# Homo sapiens Transient receptor potential cation channel subfamily M member 6 (TRPM6) [Q9BX84]

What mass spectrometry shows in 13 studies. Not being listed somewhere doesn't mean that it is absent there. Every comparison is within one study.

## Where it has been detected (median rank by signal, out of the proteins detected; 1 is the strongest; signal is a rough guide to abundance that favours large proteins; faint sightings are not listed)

  bronchial epithelial cells (Homo sapiens with Severe acute respiratory syndrome-related coronavirus)	rank 1300 of 5400 (1 study)
  lymph node	rank 800 of 2000 (1 study)
  bronchial epithelial cells (Homo sapiens with Severe acute respiratory syndrome coronavirus 2)	rank 1500 of 5400 (1 study)
  thyroid	rank 1100 of 1900 (1 study)
  bronchial epithelial cells	rank 1900 of 5500 (1 study)
  chorionic villi	rank 1000 of 1500 (1 study)
  heart left ventricle	rank 1800 of 4000 (2 studies, 1600 to 1900)
  HSC-6 cells	rank 1700 of 3200 (1 study)
  SCC-25 cells	rank 1800 of 3300 (1 study)
  A431/CCKBR cells	rank 2100 of 3500 (1 study)
  HCT116 cells	rank 4200 of 7900 (2 studies, 3400 to 5000)
  SEM cells	rank 4400 of 8100 (1 study)

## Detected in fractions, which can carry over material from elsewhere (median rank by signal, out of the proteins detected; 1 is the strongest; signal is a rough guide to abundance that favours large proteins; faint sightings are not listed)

  MDA-MB-231 cells, mitochondria	rank 270 of 2100 (1 study)
  T47D cells, mitochondria	rank 280 of 2100 (1 study)
  MCF-12F cells, mitochondria	rank 430 of 2100 (1 study)

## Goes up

  primary normal human bronchial epithelial cells (NHBE) grown in culture | SARS-CoV infection vs mock, both vehicle-treated | 2.1-fold (n=6)
  primary normal human bronchial epithelial cells (NHBE) grown in culture | SARS-CoV-2 infection vs mock, both vehicle-treated | 1.5-fold (n=6)
  formalin-fixed paraffin-embedded testis biopsies from men with azoospermia | Sertoli cell only syndrome vs obstructive azoospermia with normal spermatogenesis | 2.4-fold (n=9)

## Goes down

  primary normal human bronchial epithelial cells (NHBE) grown in culture | DZNep vs vehicle, SARS-CoV infected | 1.5-fold (n=6)
  primary normal human bronchial epithelial cells (NHBE) grown in culture | DZNep vs vehicle, SARS-CoV-2 infected | 2.1-fold (n=6)

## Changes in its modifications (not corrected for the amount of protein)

  S1365 phosphorylation (Q9BX84): human DLD-1 cells | 10% serum (10 min) vs untreated | 16-fold higher (n=4)